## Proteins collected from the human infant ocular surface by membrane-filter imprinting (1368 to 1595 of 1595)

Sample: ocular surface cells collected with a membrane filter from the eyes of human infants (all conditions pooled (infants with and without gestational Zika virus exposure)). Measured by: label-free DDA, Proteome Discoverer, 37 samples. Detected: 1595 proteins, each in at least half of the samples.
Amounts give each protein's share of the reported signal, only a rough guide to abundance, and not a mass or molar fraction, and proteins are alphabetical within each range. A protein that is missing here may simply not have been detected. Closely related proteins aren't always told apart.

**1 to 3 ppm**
gene	name
ACP3	Prostatic acid phosphatase
ACYP2	Acylphosphatase-2
AGA	N(4)-(beta-N-acetylglucosaminyl)-L-asparaginase
AP2M1	AP-2 complex subunit mu
AP3D1	AP-3 complex subunit delta-1
APPL1	DCC-interacting protein 13-alpha
ARHGEF1	Rho guanine nucleotide exchange factor 1
ARL6IP5	PRA1 family protein 3
ASPH	Aspartyl/asparaginyl beta-hydroxylase
ATP5ME	ATP synthase F(0) complex subunit e, mitochondrial
B4GALT1	Beta-1,4-galactosyltransferase 1
BROX	BRO1 domain-containing protein BROX
CA6	Carbonic anhydrase 6
CAB39L	Calcium-binding protein 39-like
CASP4	Caspase-4
CD74	HLA class II histocompatibility antigen gamma chain
CES1	Liver carboxylesterase 1
CIAO1	Probable cytosolic iron-sulfur protein assembly protein CIAO1
CORO1C	Coronin-1C
CRISP3	Cysteine-rich secretory protein 3
CYC1	Cytochrome c1, heme protein, mitochondrial
DCTN3	Dynactin subunit 3
DCTPP1	dCTP pyrophosphatase 1
DNAJA1	DnaJ homolog subfamily A member 1
DNAJA2	DnaJ homolog subfamily A member 2
DPY30	Protein dpy-30 homolog
DUOX2	Dual oxidase 2
ECHDC1	Ethylmalonyl-CoA decarboxylase
EEA1	Early endosome antigen 1
EIF3H	Eukaryotic translation initiation factor 3 subunit H
EIF4G2	Eukaryotic translation initiation factor 4 gamma 2
EPS8	Epidermal growth factor receptor kinase substrate 8
ESYT1	Extended synaptotagmin-1
FBXL8	F-box/LRR-repeat protein 8
FERMT3	Fermitin family homolog 3
FIS1	Mitochondrial fission 1 protein
FMOD	Fibromodulin
FSCN1	Fascin
GALT	Galactose-1-phosphate uridylyltransferase
GBA1	Lysosomal acid glucosylceramidase
HCLS1	Hematopoietic lineage cell-specific protein
HMGA1	High mobility group protein HMG-I/HMG-Y
HNRNPH3	Heterogeneous nuclear ribonucleoprotein H3
HSD17B10	3-hydroxyacyl-CoA dehydrogenase type-2
HUWE1	E3 ubiquitin-protein ligase HUWE1
IAH1	Isoamyl acetate-hydrolyzing esterase 1 homolog
ICAM3	Intercellular adhesion molecule 3
IGHV1-8	Immunoglobulin heavy variable 1-8
IGKV1D-8	Immunoglobulin kappa variable 1D-8
IGLV5-45	Immunoglobulin lambda variable 5-45
ISOC1	Isochorismatase domain-containing protein 1
KIF13B	Kinesin-like protein KIF13B
KPLCE	Protein KPLCE
KPNA4	Importin subunit alpha-3
KRT80	Keratin, type II cytoskeletal 80
LANCL2	LanC-like protein 2
LBP	Lipopolysaccharide-binding protein
LGMN	Legumain
LY6D	Lymphocyte antigen 6D
MAPK14	Mitogen-activated protein kinase 14
MINPP1	Multiple inositol polyphosphate phosphatase 1
MRI1	Methylthioribose-1-phosphate isomerase
MUC5B	Mucin-5B
NAE1	NEDD8-activating enzyme E1 regulatory subunit
NASP	Nuclear autoantigenic sperm protein
NCF4	Neutrophil cytosol factor 4
NCSTN	Nicastrin
NDUFA13	NADH dehydrogenase [ubiquinone] 1 alpha subcomplex subunit 13
NDUFS8	NADH dehydrogenase [ubiquinone] iron-sulfur protein 8, mitochondrial
NEBL	Nebulette
NHLRC2	NHL repeat-containing protein 2
NONO	Non-POU domain-containing octamer-binding protein
NOS2	Nitric oxide synthase, inducible
NPLOC4	Nuclear protein localization protein 4 homolog
NT5DC1	5'-nucleotidase domain-containing protein 1
NUDC	Nuclear migration protein nudC
NUDT2	Bis(5'-nucleosyl)-tetraphosphatase [asymmetrical]
OPTN	Optineurin
P0crap2	
PAIP1	Polyadenylate-binding protein-interacting protein 1
PARP4	Protein mono-ADP-ribosyltransferase PARP4
PICALM	Phosphatidylinositol-binding clathrin assembly protein
PIP4K2C	Phosphatidylinositol 5-phosphate 4-kinase type-2 gamma
PLCB3	1-phosphatidylinositol 4,5-bisphosphate phosphodiesterase beta-3
PLP2	Proteolipid protein 2
PRCP	Lysosomal Pro-X carboxypeptidase
RAB27A	Ras-related protein Rab-27A
RALA	Ras-related protein Ral-A
RHOG	Rho-related GTP-binding protein RhoG
SDCBP	Syntenin-1
SEC61B	Protein transport protein Sec61 subunit beta
SEMA3G	Semaphorin-3G
SNRNP200	U5 small nuclear ribonucleoprotein 200 kDa helicase
SPARCL1	SPARC-like protein 1
SRSF3	Serine/arginine-rich splicing factor 3
STRAP	Serine-threonine kinase receptor-associated protein
STXBP2	Syntaxin-binding protein 2
SYK	Tyrosine-protein kinase SYK
TJP1	Tight junction protein 1
TM9SF2	Transmembrane 9 superfamily member 2
TMPRSS11D	Transmembrane protease serine 11D
TMT1A	Thiol S-methyltransferase TMT1A
TNPO3	Transportin-3
TTC38	Tetratricopeptide repeat protein 38
UBE2M	NEDD8-conjugating enzyme Ubc12
UGGT1	UDP-glucose:glycoprotein glucosyltransferase 1
VNN2	Pantetheine hydrolase VNN2

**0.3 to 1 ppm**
gene_name	description
AHSA1	Activator of 90 kDa heat shock protein ATPase homolog 1
AP2B1	AP-2 complex subunit beta
AP3B1	AP-3 complex subunit beta-1
APOBR	Apolipoprotein B receptor
C1RL	Complement C1r subcomponent-like protein
CCDC88B	Coiled-coil domain-containing protein 88B
CDK5	Cyclin-dependent kinase 5
CDK5RAP3	CDK5 regulatory subunit-associated protein 3
CHID1	Chitinase domain-containing protein 1
CKB	Creatine kinase B-type
COPE	Coatomer subunit epsilon
CPSF6	Cleavage and polyadenylation specificity factor subunit 6
CSK	Tyrosine-protein kinase CSK
DAP	Death-associated protein 1
DGKA	Diacylglycerol kinase alpha
DNAJC7	DnaJ homolog subfamily C member 7
DOP1B	Protein DOP1B
ECPAS	Proteasome adapter and scaffold protein ECM29
EIF3D	Eukaryotic translation initiation factor 3 subunit D
EIF4A3	Eukaryotic initiation factor 4A-III
EPN3	Epsin-3
EPX	Eosinophil peroxidase
FER1L6	Fer-1-like protein 6
FLAD1	FAD synthase
GAK	Cyclin-G-associated kinase
GMPR	GMP reductase 1
GNAQ	Guanine nucleotide-binding protein G(q) subunit alpha
GPD2	Glycerol-3-phosphate dehydrogenase, mitochondrial
GSDMD	Gasdermin-D
HK3	Hexokinase-3
IGHV3-23	Immunoglobulin heavy variable 3-23
ILVBL	2-hydroxyacyl-CoA lyase 2
KCTD12	BTB/POZ domain-containing protein KCTD12
KLK11	Kallikrein-11
LARS1	Leucine--tRNA ligase, cytoplasmic
LCE1B	Late cornified envelope protein 1B
LRBA	Lipopolysaccharide-responsive and beige-like anchor protein
LYPLAL1	Lysophospholipase-like protein 1
MCU	Calcium uniporter protein, mitochondrial
MYO18A	Unconventional myosin-XVIIIa
MYO1F	Unconventional myosin-If
NDUFA8	NADH dehydrogenase [ubiquinone] 1 alpha subcomplex subunit 8
NDUFS5	NADH dehydrogenase [ubiquinone] iron-sulfur protein 5
NDUFV1	NADH dehydrogenase [ubiquinone] flavoprotein 1, mitochondrial
NFKB2	Nuclear factor NF-kappa-B p100 subunit
NUBP1	Cytosolic Fe-S cluster assembly factor NUBP1
NUMA1	Nuclear mitotic apparatus protein 1
PARP9	Protein mono-ADP-ribosyltransferase PARP9
PCNP	PEST proteolytic signal-containing nuclear protein
PIR	Pirin
PMVK	Phosphomevalonate kinase
POLR2H	DNA-directed RNA polymerases I, II, and III subunit RPABC3
PRKAR2A	cAMP-dependent protein kinase type II-alpha regulatory subunit
PRKDC	DNA-dependent protein kinase catalytic subunit
PROM1	Prominin-1
PRPSAP1	Phosphoribosyl pyrophosphate synthase-associated protein 1
PRXL2B	Prostamide/prostaglandin F synthase
PTER	N-acetyltaurine hydrolase
RAB5A	Ras-related protein Rab-5A
RABEP2	Rab GTPase-binding effector protein 2
RABGGTA	Geranylgeranyl transferase type-2 subunit alpha
RELCH	RAB11-binding protein RELCH
RIC8A	Chaperone Ric-8A
RMDN3	Regulator of microtubule dynamics protein 3
RNASEL	2-5A-dependent ribonuclease
ROCK2	Rho-associated protein kinase 2
RPL35A	Large ribosomal subunit protein eL33
RPL37A	Large ribosomal subunit protein eL43
SDCBP2	Syntenin-2
SEC23B	Protein transport protein Sec23B
SIAE	Sialate O-acetylesterase
SLC38A10	Solute carrier family 38 member 10
SRPRA	Signal recognition particle receptor subunit alpha
STAT2	Signal transducer and activator of transcription 2
STAT6	Signal transducer and activator of transcription 6
SURF4	Surfeit locus protein 4
TACC2	Transforming acidic coiled-coil-containing protein 2
TIGAR	Fructose-2,6-bisphosphatase TIGAR
TPPP	Tubulin polymerization-promoting protein
TPR	Nucleoprotein TPR
TRAFD1	TRAF-type zinc finger domain-containing protein 1
TSNAX	Translin-associated protein X
UBE2H	Ubiquitin-conjugating enzyme E2 H
UQCRFS1P1	Putative cytochrome b-c1 complex subunit Rieske-like protein 1
VARS1	Valine--tRNA ligase
VAV2	Guanine nucleotide exchange factor VAV2

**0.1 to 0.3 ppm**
gene	protein_name
ARAP1	Arf-GAP with Rho-GAP domain, ANK repeat and PH domain-containing protein 1
ARFGEF1	Brefeldin A-inhibited guanine nucleotide-exchange protein 1
ASL	Argininosuccinate lyase
COMMD4	COMM domain-containing protein 4
CRLF3	Cytokine receptor-like factor 3
CTNNB1	Catenin beta-1
DNAJC13	DnaJ homolog subfamily C member 13
DNM1L	Dynamin-1-like protein
EFTUD2	116 kDa U5 small nuclear ribonucleoprotein component
EIF5B	Eukaryotic translation initiation factor 5B
FOLH1	Glutamate carboxypeptidase 2
GNAI1	Guanine nucleotide-binding protein G(i) subunit alpha-1
GRK2	Beta-adrenergic receptor kinase 1
IPO9	Importin-9
JMJD7	Bifunctional peptidase and (3S)-lysyl hydroxylase JMJD7
MAPRE2	Microtubule-associated protein RP/EB family member 2
MYO1G	Unconventional myosin-Ig
PTMS	Parathymosin
REXO2	Oligoribonuclease, mitochondrial
SEPTIN6	Septin-6
SF3B1	Splicing factor 3B subunit 1
SH3KBP1	SH3 domain-containing kinase-binding protein 1
SLC2A3	Solute carrier family 2, facilitated glucose transporter member 3
SUN2	SUN domain-containing protein 2
TOM1L2	TOM1-like protein 2
WASHC4	WASH complex subunit 4

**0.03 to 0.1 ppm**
symbol	description
BCAR1	Breast cancer anti-estrogen resistance protein 1
FBXO6	F-box only protein 6
H3-3A	Histone H3.3
HSPH1	Heat shock protein 105 kDa
NCF2	Neutrophil cytosol factor 2
SKIC8	Superkiller complex protein 8
TAOK3	Serine/threonine-protein kinase TAO3

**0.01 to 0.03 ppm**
gene	name
ADGRF1	Adhesion G-protein coupled receptor F1
HLA-DRB1	HLA class II histocompatibility antigen, DRB1 beta chain